# Proteome of Leishmania donovani spermidine synthase deletion promastigotes grown with spermidine (rows 1–421 of 5906)

Spermidine synthase converts putrescine into spermidine, and Leishmania donovani promastigotes lacking it need spermidine from the medium to grow. These cells were grown to mid-log phase with spermidine added, and with puromycin to keep the deletion marker, and collected before starvation. Whole-cell lysates were quantified with isobaric tags.

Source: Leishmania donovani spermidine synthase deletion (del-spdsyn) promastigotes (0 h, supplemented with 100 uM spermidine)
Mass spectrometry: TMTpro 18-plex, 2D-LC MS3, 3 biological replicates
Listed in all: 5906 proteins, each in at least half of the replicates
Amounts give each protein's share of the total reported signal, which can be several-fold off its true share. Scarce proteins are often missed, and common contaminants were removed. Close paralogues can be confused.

| gene name | name | abundance (%) |
| --- | --- | --- |
| LDBPK_170170 | Elongation factor 1-alpha | 4.2 |
| LDBPK_130330 | Tubulin alpha chain | 3.1 |
| LDBPK_283000 | Heat-shock protein hsp70, putative | 1.4 |
| LDBPK_330360 | Heat shock protein 83-1 | 0.75 |
| LDBPK_161510 | Paraflagellar rod protein 2C | 0.64 |
| LDBPK_081290 | Tubulin beta chain | 0.61 |
| LDBPK_291890 | Paraflagellar rod protein 1D, putative | 0.56 |
| LDBPK_251210 | ATP synthase subunit beta | 0.55 |
| LDBPK_360210 | Elongation factor 2 | 0.53 |
| LDBPK_302990 | Glyceraldehyde-3-phosphate dehydrogenase | 0.49 |
| LDBPK_302480 | Heat shock 70-related protein 1, mitochondrial, putative | 0.49 |
| LDBPK_320460 | 40S ribosomal protein S2 | 0.47 |
| LDBPK_141240 | Phosphopyruvate hydratase | 0.45 |
| LDBPK_351390 | Mitochondrial processing peptidase, beta subunit, putative | 0.38 |
| LDBPK_091410 | Histone H2B | 0.36 |
| LDBPK_181350 | Heat shock protein, putative | 0.36 |
| LDBPK_350600 | 60S ribosomal protein L18a | 0.36 |
| LDBPK_364100 | Adenosylhomocysteinase | 0.36 |
| LDBPK_131120 | 40S ribosomal protein S4 | 0.35 |
| LDBPK_050510 | ATPase alpha subunit | 0.34 |
| LDBPK_131390 | Dynein heavy chain, putative | 0.33 |
| LDBPK_151140 | Tryparedoxin peroxidase | 0.33 |
| LDBPK_251160 | Aldehyde dehydrogenase, mitochondrial | 0.32 |
| LDBPK_211290 | 60S ribosomal protein L9, putative | 0.32 |
| LDBPK_231460 | T-complex protein 1 subunit gamma | 0.32 |
| LDBPK_367280 | Protein disulfide-isomerase | 0.31 |
| LDBPK_251010 | Dynein heavy chain, putative | 0.3 |
| LDBPK_332520 | Heat shock protein, putative | 0.3 |
| LDBPK_351870 | 60S ribosomal protein L5, putative | 0.29 |
| LDBPK_181510 | Plasma membrane ATPase | 0.29 |
| LDBPK_072480 | 60S acidic ribosomal protein P0 | 0.29 |
| LDBPK_072500 | Phosphoenolpyruvate carboxykinase (ATP) | 0.28 |
| LDBPK_361320 | Fructose-bisphosphate aldolase | 0.28 |
| LDBPK_180510 | Aconitate hydratase | 0.28 |
| LDBPK_210300 | Phosphotransferase | 0.27 |
| LDBPK_261220 | Heat shock protein 70-related protein | 0.27 |
| LDBPK_291160 | Ribosomal protein L1a, putative | 0.27 |
| LDBPK_010790 | ATP-dependent RNA helicase eIF4A | 0.27 |
| LDBPK_100310 | Isocitrate dehydrogenase | 0.25 |
| LDBPK_200110 | Phosphoglycerate kinase | 0.25 |
| LDBPK_351900 | 60S Ribosomal protein L36, putative | 0.24 |
| LDBPK_361700 | Clathrin heavy chain | 0.24 |
| LDBPK_242200 | HMG_CoA_synt_N domain-containing protein | 0.24 |
| LDBPK_261960 | Hypothetical_protein_conserved | 0.24 |
| LDBPK_353840 | 60S ribosomal protein L23, putative | 0.24 |
| LDBPK_362140 | Chaperonin HSP60, mitochondrial | 0.24 |
| LDBPK_320410 | ATP-dependent RNA helicase eIF4A | 0.23 |
| LDBPK_281310 | Glucose-regulated protein 78, putative | 0.23 |
| LDBPK_211820 | RNA helicase, putative | 0.23 |
| LDBPK_111000 | Pyruvate, phosphate dikinase | 0.22 |
| LDBPK_151070 | NAD-specific glutamate dehydrogenase | 0.22 |
| LDBPK_353150 | ATP-dependent RNA helicase eIF4A | 0.22 |
| LDBPK_060010 | Histone H4 | 0.21 |
| LDBPK_150330 | Ribonucleoprotein p18, mitochondrial, putative | 0.21 |
| LDBPK_366110 | Uncharacterized protein | 0.21 |
| LDBPK_211330 | T-complex protein 1 subunit delta | 0.21 |
| LDBPK_270510 | Calpain-like cysteine peptidase, putative | 0.21 |
| LDBPK_360660 | Ubiquitin-60S ribosomal protein L40 | 0.2 |
| LDBPK_360990 | 40S ribosomal protein S18, putative | 0.2 |
| LDBPK_260610 | 10 kDa heat shock protein, putative | 0.2 |
| LDBPK_332570 | Uncharacterized protein | 0.2 |
| LDBPK_211160 | Histone H2A | 0.2 |
| LDBPK_311930 | Ubiquitin-60S ribosomal protein L40 | 0.2 |
| LDBPK_323110 | Nucleoside diphosphate kinase | 0.2 |
| LDBPK_353810 | 60S ribosomal protein L27A/L29, putative | 0.2 |
| LDBPK_343440 | 60S ribosomal protein L21, putative | 0.19 |
| LDBPK_365870 | Isoleucyl-tRNA synthetase | 0.19 |
| LDBPK_111110 | 60S ribosomal protein L28, putative | 0.19 |
| LDBPK_250940 | Peptidyl-prolyl cis-trans isomerase | 0.19 |
| LDBPK_350400 | 40S ribosomal protein S3a | 0.19 |
| LDBPK_352230 | 60S ribosomal protein L12, putative | 0.19 |
| LDBPK_081020 | Stress-induced protein sti1 | 0.19 |
| LDBPK_312210 | Prostaglandin f2-alpha synthase/D-arabinose dehydrogenase | 0.19 |
| LDBPK_252220 | Succinate--CoA ligase | 0.19 |
| LDBPK_190150 | Aminopeptidase, putative | 0.19 |
| LDBPK_240040 | 60S ribosomal protein L17, putative | 0.18 |
| LDBPK_354200 | Polyadenylate-binding protein | 0.18 |
| LDBPK_363100 | Succinate--CoA ligase | 0.18 |
| LDBPK_060590 | 60S ribosomal protein L23a, putative | 0.18 |
| LDBPK_260840 | 40S ribosomal protein S16, putative | 0.18 |
| LDBPK_131000 | Leucyl-tRNA synthetase | 0.18 |
| LDBPK_211830 | Uncharacterized protein | 0.17 |
| LDBPK_363930 | 60S ribosomal protein L34, putative | 0.17 |
| LDBPK_190200 | ADP/ATP translocase | 0.17 |
| LDBPK_230050 | Peroxidoxin | 0.17 |
| LDBPK_353900 |  | 0.17 |
| LDBPK_321060 | CCT-epsilon | 0.16 |
| LDBPK_367070 | ATP synthase delta (OSCP) subunit family protein | 0.16 |
| LDBPK_271150 | CCT-beta | 0.16 |
| LDBPK_333300 | 40S ribosomal protein S13, putative | 0.16 |
| LDBPK_350370 | ATP-dependent RNA helicase eIF4A | 0.16 |
| LDBPK_221390 | Alanine--tRNA ligase | 0.16 |
| LDBPK_367240 | CCT-theta | 0.16 |
| LDBPK_171390 | Translation initiation factor, putative | 0.16 |
| LDBPK_367320 | Eukaryotic translation initiation factor 3 subunit 8, putative | 0.16 |
| LDBPK_110100 | Seryl-tRNA synthetase | 0.16 |
| LDBPK_323470 | CCT-alpha | 0.16 |
| LDBPK_323510 | Dihydrolipoyl dehydrogenase | 0.16 |
| LDBPK_323200 | AMPK1_CBM domain-containing protein | 0.16 |
| LDBPK_030960 | Elongation initiation factor 2 alpha subunit, putative | 0.16 |
| LDBPK_292310 | GTP-binding protein, putative | 0.15 |
| LDBPK_140190 | Thioredoxin-like_fold domain-containing protein | 0.15 |
| LDBPK_362130 | Chaperonin HSP60, mitochondrial | 0.15 |
| LDBPK_291250 | Tryparedoxin | 0.15 |
| LDBPK_170010 | Uncharacterized protein | 0.15 |
| LDBPK_041250 | Actin | 0.15 |
| LDBPK_230410 | NADP-dependent alcohol dehydrogenase, putative | 0.15 |
| LDBPK_141540 | C2 domain-containing protein | 0.14 |
| LDBPK_250510 | RNA-binding protein, putative, UPB2 | 0.14 |
| LDBPK_242140 | 60S ribosomal protein L26, putative | 0.14 |
| LDBPK_351190 | NADH-dependent fumarate reductase, putative | 0.14 |
| LDBPK_030190 | Multifunctional fusion protein | 0.14 |
| LDBPK_361420 | Transitional endoplasmic reticulum ATPase, putative | 0.14 |
| LDBPK_260630 | Protein disulfide isomerase, putative | 0.14 |
| LDBPK_330960 | 40S ribosomal protein S3, putative | 0.14 |
| LDBPK_282430 | Glycosomal membrane protein, putative | 0.14 |
| LDBPK_271230 | Arginyl-tRNA synthetase | 0.14 |
| pfk | ATP-dependent 6-phosphofructokinase | 0.14 |
| LDBPK_055450 | Pyruvate kinase | 0.14 |
| LDBPK_250740 | Eukaryotic translation initiation factor 5A | 0.13 |
| LDBPK_303290 | Glutamate--tRNA ligase | 0.13 |
| LDBPK_310450 | Cytoskeleton-associated protein CAP5.5, putative | 0.13 |
| LDBPK_180740 | Elongation factor Tu, putative | 0.13 |
| LDBPK_181360 | Pyruvate dehydrogenase E1 component alpha subunit, putative | 0.13 |
| LDBPK_120620 | Cytochrome c oxidase subunit IV | 0.13 |
| LDBPK_211490 | Adenylate kinase, putative | 0.13 |
| LDBPK_360080 | Stress-inducible protein STI1 homolog | 0.13 |
| LDBPK_302740 | TPR domain protein, conserved | 0.13 |
| LDBPK_110350 | 14-3-3 protein, putative | 0.13 |
| LDBPK_300940 | Adenosine kinase | 0.13 |
| LDBPK_353750 | Gim5A protein, putative | 0.13 |
| LDBPK_220180 | Uncharacterized protein | 0.12 |
| LDBPK_290790 | Lipophosphoglycan biosynthetic protein, putative | 0.12 |
| LDBPK_020430 | Uncharacterized protein | 0.12 |
| LDBPK_130270 | Alba domain-containing protein | 0.12 |
| LDBPK_290330 | STI1 domain-containing protein | 0.12 |
| LDBPK_131400 | Chaperonin TCP20, putative | 0.12 |
| LDBPK_270740 | Oxoglutarate dehydrogenase (succinyl-transferring) | 0.12 |
| LDBPK_252520 | Uncharacterized protein | 0.12 |
| LDBPK_150270 | Lysine--tRNA ligase | 0.12 |
| LDBPK_130460 | 40S ribosomal protein S12 | 0.12 |
| LDBPK_281100 | Ribosomal protein S20, putative | 0.12 |
| LDBPK_303560 | S-adenosylmethionine synthase | 0.12 |
| LDBPK_242150 | Transketolase | 0.12 |
| LDBPK_332670 | Carboxypeptidase, putative | 0.12 |
| LDBPK_321000 | Uncharacterized protein | 0.12 |
| LDBPK_220004 | 60S ribosomal protein L11 (L5, L16) | 0.12 |
| LDBPK_081010 | Uncharacterized protein | 0.11 |
| LDBPK_151490 | Glutamine--tRNA ligase | 0.11 |
| LDBPK_050960 | Dipeptidyl peptidase 3 | 0.11 |
| LDBPK_260160 | 60S ribosomal protein L7, putative | 0.11 |
| LDBPK_342240 | Ribosomal protein l35a, putative | 0.11 |
| LDBPK_366960 | Phosphoglycerate mutase (2,3-diphosphoglycerate-independent) | 0.11 |
| LDBPK_140910 | Calpain-like cysteine peptidase, putative | 0.11 |
| LDBPK_020710 | Peptidyl-dipeptidase, putative | 0.11 |
| LDBPK_365330 | Uncharacterized protein | 0.11 |
| LDBPK_322830 | 60S ribosomal protein L27 | 0.11 |
| LDBPK_282970 | Guanine nucleotide-binding protein subunit beta-like protein | 0.11 |
| LDBPK_130090 | Carboxypeptidase, putative | 0.11 |
| LDBPK_110210 | Inorganic diphosphatase | 0.11 |
| LDBPK_250080 | Poly(A)-binding protein, putative | 0.11 |
| LDBPK_320790 | RNA binding protein, putative | 0.11 |
| LDBPK_282750 | 40S ribosomal protein S17, putative | 0.11 |
| LDBPK_361310 | 40S ribosomal protein S9, putative | 0.11 |
| LDBPK_351420 | Threonyl-tRNA synthetase | 0.11 |
| LDBPK_353770 | Uncharacterized protein | 0.1 |
| LDBPK_282370 | Glycoprotein 96-92, putative | 0.1 |
| LDBPK_010440 | 40S ribosomal protein S7 | 0.1 |
| LDBPK_270620 | Small GTP-binding protein Rab1, putative | 0.1 |
| LDBPK_221310 | I/6 autoantigen-like protein | 0.1 |
| LDBPK_366320 | MIF4G domain-containing protein | 0.1 |
| LDBPK_261550 | Thimet oligopeptidase, putative | 0.1 |
| LDBPK_240310 | Fumarate hydratase | 0.1 |
| LDBPK_311240 | H(+)-exporting diphosphatase | 0.1 |
| LDBPK_343280 | RuvB-like helicase | 0.1 |
| LDBPK_210890 | Methionine--tRNA ligase | 0.1 |
| LDBPK_344140 | Coatomer subunit alpha | 0.1 |
| LDBPK_272350 | Heat shock protein DNAJ, putative | 0.1 |
| LDBPK_090820 | Prolyl endopeptidase | 0.099 |
| LDBPK_180820 | Uncharacterized protein | 0.098 |
| LDBPK_363950 | 60S ribosomal protein L10a, putative | 0.098 |
| LDBPK_352400 | Aminopeptidase P, putative | 0.098 |
| LDBPK_303360 | Uncharacterized protein | 0.097 |
| LDBPK_360020 | Histone H4 | 0.097 |
| LDBPK_210880 | CCR4-NOT transcription complex subunit 1 | 0.097 |
| LDBPK_241560 | IgE-dependent histamine-releasing factor, putative | 0.097 |
| LDBPK_131090 | Adenylosuccinate synthetase | 0.096 |
| LDBPK_350140 | Uncharacterized protein | 0.096 |
| LDBPK_303740 | Uncharacterized protein | 0.096 |
| LDBPK_040750 | 60S ribosomal protein L10, putative | 0.095 |
| LDBPK_312890 | ADP-ribosylation factor, putative | 0.095 |
| LDBPK_141450 | Inositol-3-phosphate synthase | 0.095 |
| LDBPK_364680 | Uncharacterized protein | 0.095 |
| LDBPK_060120 | Peptidyl-prolyl cis-trans isomerase | 0.095 |
| LDBPK_261530 | Trifunctional enzyme alpha subunit, mitochondrial-like protein | 0.095 |
| LDBPK_353110 | Ubiquitin-activating enzyme e1, putative | 0.094 |
| LDBPK_341620 | P25-alpha family protein | 0.094 |
| LDBPK_352260 | Kinetoplastid membrane protein-11 | 0.094 |
| LDBPK_160760 | Transaldolase | 0.093 |
| LDBPK_364030 | Diadenosine tetraphosphate synthetase | 0.091 |
| LDBPK_351030 | Non-specific serine/threonine protein kinase | 0.091 |
| LDBPK_181220 | Prolyl-tRNA synthetase, putative | 0.091 |
| LDBPK_365140 | Uncharacterized protein | 0.091 |
| LDBPK_240870 | Triosephosphate isomerase | 0.091 |
| LDBPK_120255 | Cysteinyl-tRNA synthetase | 0.091 |
| LDBPK_340080 | Glucose-6-phosphate 1-dehydrogenase | 0.09 |
| LDBPK_313080 | Acetyl-CoA carboxylase | 0.09 |
| LDBPK_262290 | Nitrilase, putative | 0.09 |
| LDBPK_360800 | C3H1-type domain-containing protein | 0.09 |
| LDBPK_353330 | 60S ribosomal subunit protein L31, putative | 0.089 |
| LDBPK_212140 | ATP synthase F1 subunit gamma protein, putative | 0.089 |
| LDBPK_252100 | Uncharacterized protein | 0.089 |
| LDBPK_190250 | Kinesin-like protein | 0.089 |
| LDBPK_070550 | 60S ribosomal protein L7a | 0.088 |
| LDBPK_290120 | Proteasome regulatory non-ATPase subunit, putative | 0.088 |
| LDBPK_300470 | Aspartyl-tRNA synthetase | 0.088 |
| LDBPK_352790 | Galactokinase-like protein | 0.088 |
| LDBPK_210400 | Mitochondrial processing peptidase alpha subunit, putative | 0.087 |
| LDBPK_340870 | Elongation factor 1-beta | 0.087 |
| LDBPK_242160 | 40S ribosomal protein S8 | 0.087 |
| LDBPK_291330 | Uncharacterized protein | 0.087 |
| LDBPK_090970 | Calmodulin | 0.087 |
| LDBPK_282480 | Eukaryotic translation initiation factor 3 subunit E | 0.087 |
| LDBPK_340370 | Eukaryotic translation initiation factor 5, putative | 0.086 |
| LDBPK_343460 | H(+)-transporting two-sector ATPase | 0.086 |
| LDBPK_111160 | Eukaryotic release factor 3, putative | 0.086 |
| LDBPK_343690 | Dynein heavy chain, putative | 0.086 |
| LDBPK_292350 | Aminopeptidase | 0.085 |
| LDBPK_271650 | Dynein heavy chain, putative | 0.085 |
| LDBPK_020680 | ATP-dependent Clp protease subunit, heat shock protein 78 (HSP78), putative | 0.083 |
| LDBPK_091070 | Uncharacterized protein | 0.083 |
| LDBPK_111180 | 40S ribosomal protein S15A, putative | 0.083 |
| LDBPK_160590 | Citrulline--aspartate ligase | 0.083 |
| LDBPK_364440 | Leucine Rich repeat family protein | 0.082 |
| LDBPK_211220 | Intraflagellar transport protein 172, putative | 0.082 |
| LDBPK_320890 | RRM_8 domain-containing protein | 0.082 |
| LDBPK_353280 | Cystathione gamma lyase, putative | 0.082 |
| LDBPK_283140 | Glutamate dehydrogenase | 0.082 |
| LDBPK_130760 | Mitochondrial processing peptidase alpha subunit, putative | 0.081 |
| LDBPK_020520 | Uncharacterized protein | 0.081 |
| LDBPK_303130 | RNA-binding protein 42 (RNA-binding motif protein 42) | 0.08 |
| LDBPK_251460 | GTP-binding nuclear protein | 0.08 |
| LDBPK_160560 | Uridine 5'-monophosphate synthase | 0.08 |
| LDBPK_282610 | Vacuolar proton pump subunit B | 0.08 |
| LDBPK_131410 | 60S ribosomal protein L44, putative | 0.079 |
| LDBPK_250550 | Uncharacterized protein | 0.079 |
| GMPR | GMP reductase | 0.079 |
| LDBPK_230720 | Kinesin-like protein | 0.078 |
| LDBPK_342110 | Asparagine--tRNA ligase | 0.078 |
| LDBPK_191560 | Peptidylprolyl isomerase | 0.078 |
| LDBPK_323820 | 3-hydroxyisobutyryl-coenzyme a hydrolase-like protein | 0.077 |
| LDBPK_362380 | Developmentally regulated GTP-binding protein 1, putative | 0.077 |
| LDBPK_241700 | Succinate dehydrogenase [ubiquinone] flavoprotein subunit, mitochondrial | 0.077 |
| LDBPK_071020 | Splicing factor ptsr1-like protein | 0.077 |
| LDBPK_303170 | Valyl-tRNA synthetase | 0.077 |
| LDBPK_210490 | NTF2 domain-containing protein | 0.076 |
| LDBPK_220060 | Uncharacterized protein | 0.076 |
| LDBPK_070710 | Uncharacterized protein | 0.076 |
| LDBPK_231570 | Dynein heavy chain, putative | 0.076 |
| LDBPK_342680 | Regulatory subunit of protein kinase a-like protein | 0.076 |
| LDBPK_270190 | Proteasome alpha 7 subunit, putative | 0.076 |
| LDBPK_303660 | ATP synthase, epsilon chain, putative | 0.075 |
| LDBPK_303710 | Ribosomal protein L15 | 0.075 |
| LDBPK_292270 | Rab GDP dissociation inhibitor | 0.075 |
| LDBPK_367060 | Prolyl endopeptidase | 0.075 |
| LDBPK_191010 | Phenylalanyl-tRNA synthetase beta subunit | 0.075 |
| LDBPK_230930 | Mitochondrial RNA binding protein, putative | 0.074 |
| LDBPK_271100 | Uncharacterized protein | 0.074 |
| LDBPK_140460 | CS domain-containing protein | 0.074 |
| LDBPK_251680 | Uncharacterized protein | 0.074 |
| LDBPK_191460 | Cysteine peptidase A (CBA) | 0.074 |
| LDBPK_322280 | Uncharacterized protein | 0.074 |
| LDBPK_160530 | Uncharacterized protein | 0.074 |
| LDBPK_300120 | Alkyldihydroxyacetonephosphate synthase | 0.073 |
| LDBPK_191150 | Uncharacterized protein | 0.073 |
| LDBPK_282320 | CS domain-containing protein | 0.073 |
| LDBPK_060410 | 60S ribosomal protein L19, putative | 0.073 |
| LDBPK_090120 | Uncharacterized protein | 0.073 |
| LDBPK_271610 | Eukaryotic translation release factor, putative | 0.072 |
| LDBPK_110600 | 3-methylcrotonyl-CoA carboxylase 2 | 0.072 |
| LDBPK_332470 | Succinyl-CoA:3-ketoacid-coenzyme A transferase | 0.072 |
| LDBPK_100210 | Nucleolar protein, putative | 0.072 |
| LDBPK_282360 | Ribosomal protein S29, putative | 0.072 |
| LDBPK_350840 | Aspartate aminotransferase, putative | 0.072 |
| LDBPK_331210 | Pumilio protein, putative | 0.072 |
| LDBPK_320360 | Uncharacterized protein | 0.072 |
| LDBPK_362480 | Glyceraldehyde-3-phosphate dehydrogenase | 0.071 |
| LDBPK_250780 | Protein phosphatase, putative | 0.071 |
| LDBPK_110820 | Uncharacterized protein | 0.071 |
| LDBPK_363360 | 14-3-3 protein-like protein | 0.071 |
| LDBPK_360270 | Eukaryotic translation initiation factor 3 subunit L | 0.071 |
| LDBPK_282600 | Dihydrolipoamide acetyltransferase component of pyruvate dehydrogenase complex | 0.071 |
| LDBPK_191440 | Uncharacterized protein | 0.07 |
| LDBPK_300760 | GrpE protein homolog | 0.07 |
| LDBPK_282690 | Eukaryotic translation initiation factor, putative | 0.07 |
| LDBPK_180700 | Citrate synthase | 0.07 |
| LDBPK_061090 | Protein disulfide isomerase | 0.07 |
| LDBPK_311070 | Biotin/lipoate protein ligase-like protein | 0.07 |
| LDBPK_191590 | Inosine-5'-monophosphate dehydrogenase | 0.07 |
| LDBPK_030670 | DEAD/DEAH box helicase/Type III restriction enzyme, res subunit, putative | 0.069 |
| LDBPK_364070 | Eukaryotic translation initiation factor 3 subunit I | 0.068 |
| LDBPK_130160 | Protein kinase A regulatory subunit, putative | 0.068 |
| LDBPK_190130 | Protein kinase, putative | 0.068 |
| LDBPK_320280 | Uncharacterized protein | 0.068 |
| LDBPK_311050 | Uncharacterized protein | 0.068 |
| LDBPK_151430 | Nucleolar RNA binding protein, putative | 0.068 |
| LDBPK_141580 | Glutathione-S-transferase/glutaredoxin,putative | 0.068 |
| LDBPK_120490 | Glucose-6-phosphate isomerase | 0.068 |
| LDBPK_271770 | Trypanothione synthetase, putative | 0.068 |
| LDBPK_190090 | Fibrillarin, putative | 0.067 |
| LDBPK_251790 | Pyruvate dehydrogenase E1 component subunit beta | 0.067 |
| LDBPK_352080 | Calcium motive P-type ATPase, putative | 0.067 |
| LDBPK_071210 | Cation-transporting ATPase, putative | 0.066 |
| LDBPK_351540 | Reiske iron-sulfur protein, putative | 0.066 |
| LDBPK_050830 | S-methyl-5'-thioadenosine phosphorylase | 0.066 |
| LDBPK_060640 | Damage-control phosphatase ARMT1-like metal-binding domain-containing protein | 0.065 |
| LDBPK_362790 | Dihydrolipoamide acetyltransferase component of pyruvate dehydrogenase complex | 0.065 |
| LDBPK_252090 | HpcH_HpaI domain-containing protein | 0.065 |
| LDBPK_290020 | FACT complex subunit | 0.065 |
| LDBPK_350240 | 60S ribosomal protein L30 | 0.065 |
| LDBPK_312060 | Succinyl-diaminopimelate desuccinylase-like protein | 0.065 |
| LDBPK_231680 | Fer2_3 domain-containing protein | 0.065 |
| LDBPK_212080 | Cytochrome c oxidase subunit VI, putative | 0.065 |
| LDBPK_110960 | 40S ribosomal protein S5 | 0.064 |
| LDBPK_080300 | Superoxide dismutase | 0.064 |
| LDBPK_230710 | Ubiquitin-activating enzyme e1, putative | 0.064 |
| LDBPK_303230 | 3-hydroxy-3-methylglutaryl coenzyme A reductase | 0.063 |
| LDBPK_330260 | Thiol-dependent reductase 1 | 0.063 |
| LDBPK_220590 | NADH-cytochrome b5 reductase, putative | 0.063 |
| LDBPK_180270 | Protein kinase, putative | 0.063 |
| LDBPK_350770 | Proteasome activator protein pa26, putative | 0.063 |
| LDBPK_290950 | ADP ribosylation factor 3, putative | 0.063 |
| LDBPK_352240 | RNA-binding protein, putative | 0.063 |
| LDBPK_230120 | Mannose-1-phosphate guanylyltransferase | 0.063 |
| LDBPK_354830 | Peptidyl-prolyl cis-trans isomerase (Cyclophilin-40), putative | 0.063 |
| LDBPK_280980 | Ribonucleoside-diphosphate reductase | 0.063 |
| LDBPK_363630 | Oxoglutarate dehydrogenase (succinyl-transferring) | 0.062 |
| LDBPK_364380 | Oxidoreductase, putative | 0.062 |
| LDBPK_091020 | Elongation factor-1 gamma | 0.062 |
| LDBPK_060030 | Guanine nucleotide-binding protein subunit beta-like protein | 0.062 |
| LDBPK_291030 | FGE-sulfatase domain-containing protein | 0.062 |
| LDBPK_312670 | Calreticulin | 0.062 |
| LDBPK_191100 | Proteasome regulatory non-ATP-ase subunit, putative | 0.061 |
| LDBPK_302570 | Reticulon-like protein | 0.061 |
| LDBPK_301100 | Uncharacterized protein | 0.061 |
| LDBPK_230580 | Acetyl-coenzyme A synthetase | 0.061 |
| LDBPK_261950 | Mitotubule-associated protein Gb4, putative | 0.061 |
| LDBPK_272680 | Amino acid permease, putative | 0.061 |
| LDBPK_250600 | Uncharacterized protein | 0.06 |
| LDBPK_342620 | 40S ribosomal protein S19 protein, putative | 0.06 |
| LDBPK_350100 | Uncharacterized protein | 0.06 |
| LDBPK_040010 | Calcium-transporting ATPase | 0.06 |
| LDBPK_343990 | Dynein heavy chain, putative | 0.06 |
| LDBPK_030240 | Ribosomal protein L38, putative | 0.06 |
| LDBPK_211180 | Uncharacterized protein | 0.06 |
| LDBPK_230090 | Uncharacterized protein | 0.059 |
| LDBPK_291360 | ATP-dependent Clp protease subunit, heat shock protein 100 (HSP100), putative | 0.059 |
| LDBPK_110240 | Proteasome subunit alpha type | 0.059 |
| LDBPK_332880 | Eukaryotic translation initiation factor 5B | 0.059 |
| LDBPK_282700 | Acyl-CoA dehydrogenase, putative | 0.059 |
| LDBPK_252470 | PUM-HD domain-containing protein | 0.059 |
| LDBPK_351310 | Ubiquitin-conjugating enzyme e2, putative | 0.059 |
| LDBPK_241630 | Uncharacterized protein | 0.059 |
| LDBPK_361490 | Translation elongation factor 1-beta, putative | 0.059 |
| LDBPK_070130 | ATP-dependent DEAD/H RNA helicase, putative | 0.059 |
| LDBPK_242300 | 60S ribosomal protein L12, putative | 0.059 |
| LDBPK_361730 | Proteasome subunit beta | 0.059 |
| LDBPK_210600 | La RNA binding protein, putative | 0.059 |
| LDBPK_354540 | CS domain-containing protein | 0.059 |
| LDBPK_300350 | Kinesin-like protein | 0.059 |
| LDBPK_220350 | tRNA-binding domain-containing protein | 0.059 |
| LDBPK_170880 | Ysine decarboxylase-like protein | 0.059 |
| LDBPK_091130 | Eukaryotic translation initiation factor 2 subunit, putative | 0.058 |
| LDBPK_091390 | Paraflagellar rod component, putative | 0.058 |
| LDBPK_331730 | Peptidyl-prolyl cis-trans isomerase | 0.058 |
| LDBPK_130770 | C3H1-type domain-containing protein | 0.058 |
| LDBPK_355360 | Polyadenylate-binding protein | 0.058 |
| LDBPK_120060 | Isochorismatase domain-containing protein | 0.058 |
| LDBPK_251850 | 3-oxo-5-alpha-steroid 4-dehydrogenase, putative | 0.058 |
| LDBPK_362070 | Phosphomannomutase | 0.058 |
| LDBPK_230810 | Uncharacterized protein | 0.057 |
| LDBPK_342410 | Alba domain-containing protein | 0.057 |
| LDBPK_212070 | Proteasome subunit alpha type | 0.057 |
| LDBPK_320940 | CTP:phosphoethanolamine cytidylyltransferase | 0.056 |
| LDBPK_310090 | C3H1-type domain-containing protein | 0.056 |
| LDBPK_140990 | Immunodominant antigen, putative | 0.056 |
| LDBPK_250200 | Uncharacterized protein | 0.056 |
| LDBPK_303080 | Eukaryotic translation initiation factor 3 subunit 7-like protein | 0.056 |
| LDBPK_300800 | 4-methyl-5(Beta-hydroxyethyl)-thiazole monophosphate synthesis protein, putative | 0.056 |
| LDBPK_261590 | Proline dehydrogenase | 0.056 |
| LDBPK_242060 | Uncharacterized protein | 0.056 |
| LDBPK_080830 | DNA polymerase | 0.056 |
| LDBPK_282820 | Coatomer subunit gamma | 0.055 |
| LDBPK_141300 | Uncharacterized protein | 0.055 |
| LDBPK_250120 | Electron transfer flavoprotein subunit beta | 0.055 |
| LDBPK_272260 | Obg-like ATPase 1 | 0.055 |
| LDBPK_230860 | 3-ketoacyl-CoA thiolase-like protein | 0.055 |
| LDBPK_280650 | Dynein heavy chain, putative | 0.054 |
| LDBPK_313260 | Methylcrotonoyl-coa carboxylase biotinylated subunitprotein-like protein | 0.054 |
| LDBPK_230220 | Endoribonuclease L-PSP (Pb5), putative | 0.054 |
| LDBPK_290890 | High mobility group protein homolog tdp-1, putative | 0.054 |
| LDBPK_292080 | Fumarate hydratase | 0.054 |
| LDBPK_240130 | Ankyrin/TPR repeat protein | 0.054 |
| LDBPK_364180 | Hs1vu complex proteolytic subunit-like | 0.054 |
| LDBPK_261360 | Prefoldin subunit 3 | 0.054 |
| LDBPK_030220 | Long chain fatty Acyl CoA synthetase, putative | 0.053 |
| LDBPK_280900 | RNA binding protein rbp16, putative | 0.053 |
| LDBPK_290640 | ATP-binding cassette protein subfamily A, member 10, putative | 0.053 |
| LDBPK_365380 | Kinesin motor domain-containing protein | 0.053 |
| LDBPK_332940 | Uncharacterized protein | 0.053 |
| LDBPK_060260 | 5'-3' exonuclease, putative | 0.053 |
| LDBPK_300650 | Histidine--tRNA ligase | 0.053 |
| LDBPK_220490 | Proteasome regulatory ATPase subunit 5, putative | 0.052 |
| LDBPK_201450 | Axoneme central apparatus protein, putative | 0.052 |
| LDBPK_252450 | Serine/threonine-protein kinase, putative | 0.052 |
| LDBPK_362490 | Tyrosine aminotransferase | 0.052 |
| LDBPK_140310 | Proteasome subunit alpha type | 0.052 |
| LDBPK_366170 | 2, 3-diketo-5-methylthio-1-phosphopentane phosphatase | 0.052 |
| LDBPK_283110 | Dynein heavy chain, putative | 0.052 |
| LDBPK_301310 | Pyridoxal kinase | 0.051 |
| LDBPK_061110 | 2-deoxy-D-ribose 5-phosphate aldolase | 0.051 |

Translation elongation factors, tubulins and heat-shock chaperones lead the list, with paraflagellar rod proteins 2C and 1D, glycolytic and mitochondrial enzymes, and ribosomal proteins close behind. This is the expected make-up of a motile, actively growing promastigote.